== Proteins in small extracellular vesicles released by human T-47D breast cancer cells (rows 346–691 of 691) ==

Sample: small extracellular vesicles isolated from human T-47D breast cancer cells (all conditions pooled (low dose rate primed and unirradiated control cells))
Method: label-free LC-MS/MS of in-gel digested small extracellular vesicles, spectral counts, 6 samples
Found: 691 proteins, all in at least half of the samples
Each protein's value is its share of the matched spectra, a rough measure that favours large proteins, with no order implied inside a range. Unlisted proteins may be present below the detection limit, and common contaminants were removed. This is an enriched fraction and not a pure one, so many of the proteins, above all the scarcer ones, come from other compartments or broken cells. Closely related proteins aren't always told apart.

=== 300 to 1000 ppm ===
ACTR10 (Actin-related protein 10): usual location: cytoplasm and cytoskeleton; AHCY (Adenosylhomocysteinase): usual location: cytoplasm and melanosome; ANP32E (Acidic leucine-rich nuclear phosphoprotein 32 family member E): usual location: cytoplasm and nucleus; AP3S1 (AP-3 complex subunit sigma-1): usual location: Golgi and cytoplasmic vesicle membrane; ATP5F1A (ATP synthase F(1) complex subunit alpha, mitochondrial): usual location: mitochondrion and cell membrane; B4GALT1 (Beta-1,4-galactosyltransferase 1): usual location: Golgi and cell membrane; BCAN (Brevican core protein): usual location: secreted and extracellular space; CALU (Calumenin): usual location: endoplasmic reticulum and Golgi; CCN1 (CCN family member 1): usual location: secreted; CCT6A (T-complex protein 1 subunit zeta): usual location: cytoplasm.
CKAP4 (Cytoskeleton-associated protein 4): usual location: endoplasmic reticulum and cell membrane; CLIP1 (CAP-Gly domain-containing linker protein 1): usual location: cytoplasm and cytoskeleton; COMP (Cartilage oligomeric matrix protein): usual location: secreted and extracellular space; COPZ1 (Coatomer subunit zeta-1): usual location: cytoplasm and Golgi; CPAMD8 (C3 and PZP-like alpha-2-macroglobulin domain-containing protein 8): usual location: secreted and cell membrane; CSNK2A1/CSNK2A3 (Casein kinase II subunit alpha): usual location: nucleus; CTNND1 (Catenin delta-1): usual location: cell junction and adherens junction; CTTN (Src substrate cortactin): usual location: cytoplasm and cytoskeleton; DNAJA1 (DnaJ homolog subfamily A member 1): usual location: membrane and cytoplasm; DUT (Deoxyuridine 5'-triphosphate nucleotidohydrolase, mitochondrial): usual location: nucleus and mitochondrion.
EIF3B (Eukaryotic translation initiation factor 3 subunit B): usual location: cytoplasm and stress granule; EIF3H (Eukaryotic translation initiation factor 3 subunit H): usual location: cytoplasm; EIF3M (Eukaryotic translation initiation factor 3 subunit M): usual location: cytoplasm; ELOB (Elongin-B): usual location: nucleus; EPRS1 (Bifunctional glutamate/proline--tRNA ligase): usual location: cytoplasm and cytosol; F10 (Coagulation factor X): usual location: secreted; F11R (Junctional adhesion molecule A): usual location: cell junction and tight junction; GAPVD1 (GTPase-activating protein and VPS9 domain-containing protein 1): usual location: membrane and endosome; H3-3A (Histone H3.3): usual location: nucleus and chromosome; H3C15 (Histone H3.2): usual location: nucleus and chromosome.
HDAC1/HDAC2 (Histone deacetylase 1): usual location: nucleus; HLA-C (HLA class I histocompatibility antigen, C alpha chain): usual location: cell membrane and endoplasmic reticulum; HNRNPDL (Heterogeneous nuclear ribonucleoprotein D-like): usual location: nucleus and cytoplasm; HNRNPL (Heterogeneous nuclear ribonucleoprotein L): usual location: nucleus and nucleoplasm; IPO7 (Importin-7): usual location: cytoplasm and nucleus; KIF21A (Kinesin-like protein KIF21A): usual location: cytoplasm and cytoskeleton; LEO1 (RNA polymerase-associated protein LEO1): usual location: nucleus; LRRC59 (Leucine-rich repeat-containing protein 59): usual location: microsome membrane and endoplasmic reticulum; MATN2 (Matrilin-2): usual location: secreted; MBD3 (Methyl-CpG-binding domain protein 3): usual location: nucleus and chromosome.
MIA3 (Transport and Golgi organization protein 1 homolog): usual location: endoplasmic reticulum; NDNF (Protein NDNF): usual location: secreted; NID1 (Nidogen-1): usual location: secreted and extracellular space; OS9 (Protein OS-9): usual location: endoplasmic reticulum; PA2G4 (Proliferation-associated protein 2G4): usual location: cytoplasm and nucleus; PABPC1 (Polyadenylate-binding protein 1): usual location: cytoplasm and stress granule; PCBP2 (Poly(rC)-binding protein 2): usual location: nucleus and cytoplasm; PDZK1 (Na(+)/H(+) exchange regulatory cofactor NHE-RF3): usual location: membrane and cell membrane; PFDN2 (Prefoldin subunit 2): usual location: nucleus and cytoplasm; PGRMC1 (Membrane-associated progesterone receptor component 1): usual location: microsome membrane and smooth endoplasmic reticulum membrane.
PPA1 (Inorganic pyrophosphatase): usual location: cytoplasm; PRDX5 (Peroxiredoxin-5, mitochondrial): usual location: mitochondrion and cytoplasm; PSMC5 (26S proteasome regulatory subunit 8): usual location: cytoplasm and nucleus; PSMD1 (26S proteasome non-ATPase regulatory subunit 1); PSMD6 (26S proteasome non-ATPase regulatory subunit 6); RAP1B (Ras-related protein Rap-1b): usual location: cell membrane and cytoplasm; RBBP7 (Histone-binding protein RBBP7): usual location: nucleus; RBM3 (RNA-binding protein 3): usual location: nucleus and cytoplasm; RCN1 (Reticulocalbin-1): usual location: endoplasmic reticulum; RPL10A (Large ribosomal subunit protein uL1): usual location: cytoplasm.
RPL15 (Large ribosomal subunit protein eL15): usual location: cytoplasm; RPL17 (Large ribosomal subunit protein uL22): usual location: cytoplasm; RPL21 (Large ribosomal subunit protein eL21): usual location: cytoplasm and cytosol; RPL26/RPL26L1 (Large ribosomal subunit protein uL24): usual location: cytoplasm; RPL27A (Large ribosomal subunit protein uL15): usual location: cytoplasm; RPL29 (Large ribosomal subunit protein eL29): usual location: cytoplasm; RPL32 (Large ribosomal subunit protein eL32): usual location: cytoplasm; RPL36A/RPL36AL (Large ribosomal subunit protein eL42): usual location: cytoplasm; RPL7 (Large ribosomal subunit protein uL30): usual location: cytoplasm; RPS2 (Small ribosomal subunit protein uS5): usual location: cytoplasm and nucleus.
RPS27/RPS27L (Small ribosomal subunit protein eS27): usual location: cytoplasm and nucleus; RTN4 (Reticulon-4): usual location: endoplasmic reticulum and cell membrane; RUVBL1 (RuvB-like 1): usual location: nucleus and nucleoplasm; RWDD1 (RWD domain-containing protein 1); SCRIB (Protein scribble homolog): usual location: cell membrane and cell junction; SCUBE2 (Signal peptide, CUB and EGF-like domain-containing protein 2): usual location: secreted and cell surface; SDF4 (45 kDa calcium-binding protein): usual location: Golgi and cytoplasm; SEPTIN9 (Septin-9): usual location: cytoplasm and cytoskeleton; SF3B5 (Splicing factor 3B subunit 5): usual location: nucleus; SLC39A10 (Zinc transporter ZIP10): usual location: cell membrane and apical cell membrane.
SLC7A6OS (Probable RNA polymerase II nuclear localization protein SLC7A6OS): usual location: cytoplasm and nucleus; SLTM (SAFB-like transcription modulator): usual location: nucleus; SNAP29 (Synaptosomal-associated protein 29): usual location: cytoplasm and Golgi; SNRPA (U1 small nuclear ribonucleoprotein A): usual location: nucleus; SNRPE (Small nuclear ribonucleoprotein E): usual location: cytoplasm and cytosol; SNRPG (Small nuclear ribonucleoprotein G): usual location: cytoplasm and cytosol; SPARCL1 (SPARC-like protein 1): usual location: secreted and extracellular space; SQSTM1 (Sequestosome-1): usual location: cytoplasmic vesicle and autophagosome; SRSF5 (Serine/arginine-rich splicing factor 5): usual location: nucleus; SUPT4H1 (Transcription elongation factor SPT4): usual location: nucleus.
SUPT6H (Transcription elongation factor SPT6): usual location: nucleus; TACC1 (Transforming acidic coiled-coil-containing protein 1): usual location: cytoplasm and nucleus; THBS3 (Thrombospondin-3); TJP2 (Tight junction protein 2): usual location: cell junction and adherens junction; TKT (Transketolase); TPM3 (Tropomyosin alpha-3 chain): usual location: cytoplasm and cytoskeleton; TRMT112 (Multifunctional methyltransferase subunit TRM112-like protein): usual location: nucleus and nucleoplasm; TSTD1 (Thiosulfate:glutathione sulfurtransferase): usual location: cytoplasm and perinuclear region; TUBB2B (Tubulin beta-2B chain): usual location: cytoplasm and cytoskeleton; TUBB6 (Tubulin beta-6 chain): usual location: cytoplasm and cytoskeleton.
WASHC3 (WASH complex subunit 3): usual location: early endosome; WBP11 (WW domain-binding protein 11): usual location: nucleus and cytoplasm.

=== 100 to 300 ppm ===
AAMP (Angio-associated migratory cell protein): usual location: cell membrane and cytoplasm; AARS1 (Alanine--tRNA ligase, cytoplasmic): usual location: cytoplasm and nucleus; ACTN4/ACTN1 (Alpha-actinin-4): usual location: nucleus and cytoplasm; ADAM10 (Disintegrin and metalloproteinase domain-containing protein 10): usual location: cell membrane and Golgi; ADIRF (Adipogenesis regulatory factor): usual location: nucleus; ANXA6 (Annexin A6): usual location: cytoplasm and melanosome; APOE (Apolipoprotein E): usual location: secreted and extracellular space; ATF7IP (Activating transcription factor 7-interacting protein 1): usual location: nucleus; ATP1A1 (Sodium/potassium-transporting ATPase subunit alpha-1): usual location: cell membrane and basolateral cell membrane; ATP6V1G1 (V-type proton ATPase subunit G 1): usual location: apical cell membrane; AZGP1 (Zinc-alpha-2-glycoprotein): usual location: secreted; B4GAT1 (Beta-1,4-glucuronyltransferase 1): usual location: Golgi; BCAM (Basal cell adhesion molecule): usual location: cell membrane; BLOC1S1 (Biogenesis of lysosome-related organelles complex 1 subunit 1): usual location: mitochondrion and cytoplasm; BLOC1S2 (Biogenesis of lysosome-related organelles complex 1 subunit 2): usual location: cytoplasm and cytoskeleton; CA6 (Carbonic anhydrase 6): usual location: secreted; CAPNS1 (Calpain small subunit 1): usual location: cytoplasm and cell membrane; CAT (Catalase): usual location: peroxisome.
CBR1 (Carbonyl reductase [NADPH] 1): usual location: cytoplasm; CBX5 (Chromobox protein homolog 5): usual location: nucleus and chromosome; CCAR1 (Cell division cycle and apoptosis regulator protein 1): usual location: cytoplasm and perinuclear region; CCDC97 (Coiled-coil domain-containing protein 97): usual location: nucleus; CCT7 (T-complex protein 1 subunit eta): usual location: cytoplasm; CDC42 (Cell division control protein 42 homolog): usual location: cell membrane and cytoplasm; CEP43 (Centrosomal protein 43): usual location: cytoplasm and cytoskeleton; CHMP5 (Charged multivesicular body protein 5): usual location: cytoplasm and cytosol; CHORDC1 (Cysteine and histidine-rich domain-containing protein 1); CHRAC1 (Chromatin accessibility complex protein 1): usual location: nucleus; CHST3 (Carbohydrate sulfotransferase 3): usual location: Golgi; CLIC1 (Chloride intracellular channel protein 1): usual location: nucleus and cytoplasm; CLIC3 (Chloride intracellular channel protein 3): usual location: nucleus and membrane; CLTA (Clathrin light chain A): usual location: cytoplasmic vesicle membrane and membrane; CNN3 (Calponin-3); CNPY2 (Protein canopy homolog 2): usual location: endoplasmic reticulum; COMT (Catechol O-methyltransferase): usual location: cytoplasm and cell membrane; COX5A (Cytochrome c oxidase subunit 5A, mitochondrial): usual location: mitochondrion.
COX5B (Cytochrome c oxidase subunit 5B, mitochondrial): usual location: mitochondrion; CSPG4 (Chondroitin sulfate proteoglycan 4): usual location: cell membrane and apical cell membrane; CSRP1 (Cysteine and glycine-rich protein 1): usual location: nucleus; CST1 (Cystatin-SN): usual location: secreted; CSTF2 (Cleavage stimulation factor subunit 2): usual location: nucleus; CTSB (Cathepsin B): usual location: lysosome and melanosome; CUTA (Protein CutA); DAXX (Death domain-associated protein 6): usual location: cytoplasm and nucleus; DCTN3 (Dynactin subunit 3): usual location: cytoplasm and cytoskeleton; DLG1 (Disks large homolog 1): usual location: cell membrane and basolateral cell membrane; DNAJA2 (DnaJ homolog subfamily A member 2): usual location: membrane; DNAJB1 (DnaJ homolog subfamily B member 1): usual location: cytoplasm and nucleus; DNAJB11 (DnaJ homolog subfamily B member 11): usual location: endoplasmic reticulum; DNASE2 (Deoxyribonuclease-2-alpha): usual location: lysosome; DPY30 (Protein dpy-30 homolog): usual location: nucleus and Golgi; DR1 (Protein Dr1): usual location: nucleus; DYNLRB1 (Dynein light chain roadblock-type 1): usual location: cytoplasm and cytoskeleton; EIF2B4 (Translation initiation factor eIF2B subunit delta): usual location: cytoplasm and cytosol.
EIF2S2 (Eukaryotic translation initiation factor 2 subunit 2): usual location: cytoplasm and cytosol; EIF3K (Eukaryotic translation initiation factor 3 subunit K): usual location: nucleus and cytoplasm; EIF4H (Eukaryotic translation initiation factor 4H): usual location: cytoplasm and perinuclear region; EPS8L1 (Epidermal growth factor receptor kinase substrate 8-like protein 1): usual location: cytoplasm; ERP29 (Endoplasmic reticulum resident protein 29): usual location: endoplasmic reticulum and melanosome; FAM3C (Protein FAM3C): usual location: secreted and cytoplasmic vesicle; FARSA (Phenylalanine--tRNA ligase alpha subunit): usual location: cytoplasm; FBLN1 (Fibulin-1): usual location: secreted and extracellular space; FHL2 (Four and a half LIM domains protein 2): usual location: cytoplasm and nucleus; FIP1L1 (Pre-mRNA 3'-end-processing factor FIP1): usual location: nucleus; FLII (Protein flightless-1 homolog): usual location: nucleus and cytoplasm; FLNB (Filamin-B): usual location: cytoplasm and cell cortex; FN1 (Fibronectin): usual location: secreted and extracellular space; FOLR1 (Folate receptor alpha): usual location: cell membrane and apical cell membrane; GAR1 (H/ACA ribonucleoprotein complex subunit 1): usual location: nucleus and nucleolus; GAS6 (Growth arrest-specific protein 6): usual location: secreted; GNS (N-acetylglucosamine-6-sulfatase): usual location: lysosome; GOLGA2 (Golgin subfamily A member 2): usual location: Golgi and endoplasmic reticulum.
GON7 (EKC/KEOPS complex subunit GON7): usual location: nucleus; GPC4 (Glypican-4): usual location: cell membrane and secreted; GSN (Gelsolin): usual location: cytoplasm and cytoskeleton; GTF2F2 (General transcription factor IIF subunit 2): usual location: nucleus; H1-4/H1-3/H1-2 (Histone H1.4): usual location: nucleus and chromosome; HNRNPA3 (Heterogeneous nuclear ribonucleoprotein A3): usual location: nucleus; HNRNPH1 (Heterogeneous nuclear ribonucleoprotein H): usual location: nucleus and nucleoplasm; HNRNPM (Heterogeneous nuclear ribonucleoprotein M): usual location: nucleus and nucleolus; HP1BP3 (Heterochromatin protein 1-binding protein 3): usual location: nucleus and chromosome; HSPA4L (Heat shock 70 kDa protein 4L): usual location: cytoplasm and nucleus; HSPA9 (Stress-70 protein, mitochondrial): usual location: mitochondrion and nucleus; HTRA1 (Serine protease HTRA1): usual location: cell membrane and secreted; INHBB (Inhibin beta B chain): usual location: secreted; ITGB1 (Integrin beta-1): usual location: cell membrane and cell projection; KIF5B (Kinesin-1 heavy chain): usual location: cytoplasm and cytoskeleton; LASP1 (LIM and SH3 domain protein 1): usual location: cytoplasm and cell cortex; LUC7L2 (Putative RNA-binding protein Luc7-like 2): usual location: nucleus and nucleoplasm; LYZ (Lysozyme C): usual location: secreted.
MACROH2A1 (Core histone macro-H2A.1): usual location: nucleus and chromosome; MATN3 (Matrilin-3): usual location: secreted; MCM2 (DNA replication licensing factor MCM2): usual location: nucleus and chromosome; MCM3 (DNA replication licensing factor MCM3): usual location: nucleus and chromosome; MCM4 (DNA replication licensing factor MCM4): usual location: nucleus and chromosome; MDC1 (Mediator of DNA damage checkpoint protein 1): usual location: nucleus and chromosome; MDH2 (Malate dehydrogenase, mitochondrial): usual location: mitochondrion; MPHOSPH10 (U3 small nucleolar ribonucleoprotein protein MPP10): usual location: nucleus and nucleolus; MTHFD1 (C-1-tetrahydrofolate synthase, cytoplasmic): usual location: cytoplasm; MUC1 (Mucin-1): usual location: apical cell membrane and secreted; MUC5B (Mucin-5B): usual location: secreted; MYH10 (Myosin-10): usual location: cell projection and lamellipodium; NCAM2 (Neural cell adhesion molecule 2): usual location: cell membrane; NCBP3 (Nuclear cap-binding protein subunit 3): usual location: nucleus and cytoplasm; NDE1 (Nuclear distribution protein nudE homolog 1): usual location: cytoplasm and cytoskeleton; NME2P1/NME2 (Putative nucleoside diphosphate kinase); NUCB1 (Nucleobindin-1): usual location: Golgi and cytoplasm; NUCKS1 (Nuclear ubiquitous casein and cyclin-dependent kinase substrate 1): usual location: nucleus and chromosome.
OSTF1 (Osteoclast-stimulating factor 1): usual location: cytoplasm; PABPN1 (Polyadenylate-binding protein 2): usual location: nucleus and cytoplasm; PAICS (Bifunctional phosphoribosylaminoimidazole carboxylase/phosphoribosylaminoimidazole succinocarboxamide synthetase); PAK2 (Serine/threonine-protein kinase PAK 2): usual location: cytoplasm and nucleus; PARP1 (Poly [ADP-ribose] polymerase 1): usual location: chromosome and nucleus; PCM1 (Pericentriolar material 1 protein): usual location: cytoplasm and cytoskeleton; PCMT1 (Protein-L-isoaspartate(D-aspartate) O-methyltransferase): usual location: cytoplasm and cytosol; PCYT1A (Choline-phosphate cytidylyltransferase A): usual location: cytoplasm and cytosol; PDIA6 (Protein disulfide-isomerase A6): usual location: endoplasmic reticulum and cell membrane; PEBP1 (Phosphatidylethanolamine-binding protein 1): usual location: cytoplasm; PGLYRP2 (N-acetylmuramoyl-L-alanine amidase): usual location: secreted and membrane; PIGR (Polymeric immunoglobulin receptor): usual location: cell membrane and secreted; PLEC (Plectin): usual location: cytoplasm and cytoskeleton; PLIN3 (Perilipin-3): usual location: lipid droplet and endosome membrane; PLXNB1 (Plexin-B1): usual location: cell membrane and secreted; POLR2C (DNA-directed RNA polymerase II subunit RPB3): usual location: nucleus; POLR3K (DNA-directed RNA polymerase III subunit RPC10): usual location: nucleus; PPP2R1A (Serine/threonine-protein phosphatase 2A 65 kDa regulatory subunit A alpha isoform): usual location: cytoplasm and nucleus.
PPP6C (Serine/threonine-protein phosphatase 6 catalytic subunit): usual location: mitochondrion and cytoplasm; PPP6R1 (Serine/threonine-protein phosphatase 6 regulatory subunit 1): usual location: cytoplasm; PPP6R3 (Serine/threonine-protein phosphatase 6 regulatory subunit 3): usual location: cytoplasm and nucleus; PRDX2 (Peroxiredoxin-2): usual location: cytoplasm; PRPF19 (Pre-mRNA-processing factor 19): usual location: nucleus and nucleoplasm; PSMA3 (Proteasome subunit alpha type-3): usual location: cytoplasm and nucleus; PSMA4 (Proteasome subunit alpha type-4): usual location: cytoplasm and nucleus; PSMA5 (Proteasome subunit alpha type-5): usual location: cytoplasm and nucleus; PSMB2 (Proteasome subunit beta type-2): usual location: cytoplasm and nucleus; PSMB6 (Proteasome subunit beta type-6): usual location: cytoplasm and nucleus; PSMB7 (Proteasome subunit beta type-7): usual location: cytoplasm and nucleus; PSMC6 (26S proteasome regulatory subunit 10B): usual location: cytoplasm and nucleus; PSMD14 (26S proteasome non-ATPase regulatory subunit 14); PSMD7 (26S proteasome non-ATPase regulatory subunit 7); PURA (Transcriptional activator protein Pur-alpha): usual location: nucleus; QSOX1 (Sulfhydryl oxidase 1): usual location: Golgi and secreted; RALA/RALB (Ras-related protein Ral-A): usual location: cell membrane and cleavage furrow; RANBP1 (Ran-specific GTPase-activating protein).
RANBP3 (Ran-binding protein 3): usual location: cytoplasm and nucleus; RBBP4 (Histone-binding protein RBBP4): usual location: nucleus and chromosome; RCN2 (Reticulocalbin-2): usual location: endoplasmic reticulum; RPL3 (Large ribosomal subunit protein uL3): usual location: nucleus and nucleolus; RPL30 (Large ribosomal subunit protein eL30): usual location: cytoplasm; RPL34 (Large ribosomal subunit protein eL34): usual location: cytoplasm and cytosol; RPL37A (Large ribosomal subunit protein eL43): usual location: cytoplasm; RPS10 (Small ribosomal subunit protein eS10): usual location: cytoplasm and nucleus; RTCB (RNA-splicing ligase RtcB homolog): usual location: nucleus and cytoplasm; RTF1 (RNA polymerase-associated protein RTF1 homolog): usual location: nucleus and nucleoplasm; SAP30BP (SAP30-binding protein): usual location: nucleus; SETD7 (Histone-lysine N-methyltransferase SETD7): usual location: nucleus and chromosome; SEZ6L2 (Seizure 6-like protein 2): usual location: cell membrane and endoplasmic reticulum; SF3A2 (Splicing factor 3A subunit 2): usual location: nucleus; SFN (14-3-3 protein sigma): usual location: cytoplasm and nucleus; SGTA (Small glutamine-rich tetratricopeptide repeat-containing protein alpha): usual location: cytoplasm and nucleus; SLIRP (SRA stem-loop-interacting RNA-binding protein, mitochondrial): usual location: mitochondrion and nucleus; SMC3 (Structural maintenance of chromosomes protein 3): usual location: nucleus and chromosome.
SNAPIN (SNARE-associated protein Snapin): usual location: membrane and cytoplasm; SND1 (Staphylococcal nuclease domain-containing protein 1): usual location: cytoplasm and nucleus; SNRNP200 (U5 small nuclear ribonucleoprotein 200 kDa helicase): usual location: nucleus; SNRPB/SNRPN (Small nuclear ribonucleoprotein-associated proteins B and B'): usual location: cytoplasm and cytosol; SNU13 (NHP2-like protein 1): usual location: nucleus and nucleolus; SRRT (Serrate RNA effector molecule homolog): usual location: nucleus and nucleoplasm; SRSF3 (Serine/arginine-rich splicing factor 3): usual location: nucleus and cytoplasm; SSBP1 (Single-stranded DNA-binding protein, mitochondrial): usual location: mitochondrion; STRN (Striatin): usual location: cytoplasm and membrane; STUB1 (E3 ubiquitin-protein ligase CHIP): usual location: cytoplasm and nucleus; SUB1 (Activated RNA polymerase II transcriptional coactivator p15): usual location: nucleus; SYAP1 (Synapse-associated protein 1): usual location: cytoplasm and perinuclear region; THSD4 (Thrombospondin type-1 domain-containing protein 4): usual location: secreted and extracellular space; TJP3 (Tight junction protein ZO-3): usual location: cell membrane and cell junction; TMPO (Lamina-associated polypeptide 2, isoforms beta/gamma): usual location: nucleus and cytoplasm; TNFRSF12A (Tumor necrosis factor receptor superfamily member 12A): usual location: membrane; TOP2B (DNA topoisomerase 2-beta): usual location: nucleus and nucleolus; TPD52 (Tumor protein D52).
TPD52L1 (Tumor protein D53); TPP2 (Tripeptidyl-peptidase 2): usual location: cytoplasm and nucleus; TTC1 (Tetratricopeptide repeat protein 1); TUBA4A (Tubulin alpha-4A chain): usual location: cytoplasm and cytoskeleton; TXNDC5 (Thioredoxin domain-containing protein 5): usual location: endoplasmic reticulum; UBE2V1 (Ubiquitin-conjugating enzyme E2 variant 1): usual location: nucleus; UBR5 (E3 ubiquitin-protein ligase UBR5): usual location: nucleus and cytoplasm; UBTF (Nucleolar transcription factor 1): usual location: nucleus and nucleolus; UBXN1 (UBX domain-containing protein 1): usual location: cytoplasm; USO1 (General vesicular transport factor p115): usual location: cytoplasm and cytosol; USP10 (Ubiquitin carboxyl-terminal hydrolase 10): usual location: cytoplasm and nucleus; USP5 (Ubiquitin carboxyl-terminal hydrolase 5): usual location: cytoplasm and stress granule; VARS1 (Valine--tRNA ligase); VBP1 (Prefoldin subunit 3): usual location: cytoplasm and nucleus; WASH3P/WASH2P (Putative WAS protein family homolog 3): usual location: early endosome and early endosome membrane; WDHD1 (WD repeat and HMG-box DNA-binding protein 1): usual location: nucleus and nucleoplasm; WDR55 (WD repeat-containing protein 55): usual location: nucleus and nucleolus; WRNIP1 (ATPase WRNIP1): usual location: nucleus and cytoplasm.
WTAP (Pre-mRNA-splicing regulator WTAP): usual location: nucleus and nucleoplasm; XRCC1 (DNA repair protein XRCC1): usual location: nucleus and chromosome; XRCC6 (X-ray repair cross-complementing protein 6): usual location: nucleus and chromosome; XYLT2 (Xylosyltransferase 2): usual location: Golgi and secreted; YWHAB (14-3-3 protein beta/alpha): usual location: cytoplasm and melanosome; YWHAH (14-3-3 protein eta); ZC3H13 (Zinc finger CCCH domain-containing protein 13): usual location: nucleus and nucleoplasm; ZC3H18 (Zinc finger CCCH domain-containing protein 18): usual location: nucleus; ZNF326 (DBIRD complex subunit ZNF326): usual location: nucleus; ZNF428 (Zinc finger protein 428).

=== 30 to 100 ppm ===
ADNP (Activity-dependent neuroprotector homeobox protein): usual location: nucleus and chromosome; ANKRD17 (Ankyrin repeat domain-containing protein 17): usual location: cytoplasm and nucleus; ANXA1 (Annexin A1): usual location: nucleus and cytoplasm; APEH (Acylamino-acid-releasing enzyme): usual location: cytoplasm; BOLA2 (BolA-like protein 2): usual location: cytoplasm and nucleus; BRK1 (Protein BRICK1): usual location: cytoplasm and cytoskeleton; CELSR2 (Cadherin EGF LAG seven-pass G-type receptor 2): usual location: cell membrane; CLIC6 (Chloride intracellular channel protein 6): usual location: cytoplasm and cell membrane; CSDE1 (Cold shock domain-containing protein E1): usual location: cytoplasm and stress granule; DSP (Desmoplakin): usual location: cell junction and desmosome; EIF4B (Eukaryotic translation initiation factor 4B); EML3 (Echinoderm microtubule-associated protein-like 3): usual location: cytoplasm and cytoskeleton; FADD (FAS-associated death domain protein): usual location: cytoplasm; FREM2 (FRAS1-related extracellular matrix protein 2): usual location: cell membrane; GTF2E1 (General transcription factor IIE subunit 1): usual location: nucleus; HDLBP (Vigilin): usual location: cytoplasm and nucleus; HIRIP3 (HIRA-interacting protein 3): usual location: nucleus; HNRNPAB (Heterogeneous nuclear ribonucleoprotein A/B): usual location: nucleus and cytoplasm; ICAM5 (Intercellular adhesion molecule 5): usual location: membrane; IGFBP4 (Insulin-like growth factor-binding protein 4): usual location: secreted; LTV1 (Protein LTV1 homolog): usual location: cytoplasm; MVB12A (Multivesicular body subunit 12A): usual location: cytoplasm and nucleus; MVP (Major vault protein): usual location: cytoplasm and nucleus; NCAPH (Condensin complex subunit 2): usual location: nucleus and cytoplasm; NHP2 (H/ACA ribonucleoprotein complex subunit 2): usual location: nucleus and nucleolus; NPNT (Nephronectin): usual location: secreted and extracellular space; PIP4K2C (Phosphatidylinositol 5-phosphate 4-kinase type-2 gamma): usual location: endoplasmic reticulum and cytoplasm; POLA1 (DNA polymerase alpha catalytic subunit): usual location: nucleus and cytoplasm; RPL28 (Large ribosomal subunit protein eL28): usual location: cytoplasm; SRSF10 (Serine/arginine-rich splicing factor 10): usual location: nucleus and cytoplasm.
STC1 (Stanniocalcin-1): usual location: secreted; TUBB3 (Tubulin beta-3 chain): usual location: cytoplasm and cytoskeleton; UBA2 (SUMO-activating enzyme subunit 2): usual location: cytoplasm and nucleus; WASF2 (Actin-binding protein WASF2): usual location: cytoplasm and cytoskeleton; ZCCHC8 (Zinc finger CCHC domain-containing protein 8): usual location: nucleus and nucleoplasm; ZNF330 (Zinc finger protein 330): usual location: nucleus and nucleolus.